PCBP1, Poly(rC)-binding protein 1, Macaca mulatta

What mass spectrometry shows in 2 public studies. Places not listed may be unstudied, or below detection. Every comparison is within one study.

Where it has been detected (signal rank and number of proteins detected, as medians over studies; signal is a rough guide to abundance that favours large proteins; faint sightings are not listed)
* thymus	#45 of 6800 (1 study)
* duodenum	#130 of 5900 (1 study)
* spleen	#140 of 6400 (1 study)
* cecum	#150 of 6500 (1 study)
* adrenal gland	#160 of 7100 (1 study)
* fallopian tube	#170 of 6400 (1 study)
* ovary	#150 of 4400 (1 study)
* stomach	#180 of 6600 (1 study)
* lung	#180 of 6200 (1 study)
* pituitary gland	#200 of 7200 (1 study)
* skin of back	#180 of 5300 (1 study)
* uterus	#170 of 4800 (1 study)
* ileocecum	#180 of 5300 (1 study)
* pancreas	#220 of 5300 (1 study)
* thyroid gland	#220 of 5000 (1 study)
* liver	#220 of 4900 (1 study)
* kidney	#250 of 5900 (1 study)
* aortic arch	#260 of 4800 (1 study)
* carotid artery	#280 of 4500 (1 study)
* femoral artery	#280 of 3500 (1 study)
* facial skin	#280 of 3400 (1 study)
* supramarginal gyrus	#400 of 6200 (1 study)
* frontal pole	#400 of 6000 (1 study)
* hypothalamus	#410 of 6100 (1 study)
* superior temporal gyrus	#410 of 6000 (1 study)
* hippocampus	#430 of 5800 (1 study)
* femoral vein	#420 of 3300 (1 study)
* heart	#440 of 3300 (1 study)
* skeletal muscle	#350 of 2000 (1 study)
* primary visual cortex	#420 of 1200 (1 study)
* dorsolateral prefrontal cortex	#490 of 1100 (1 study)
* entorhinal cortex	#530 of 1300 (1 study)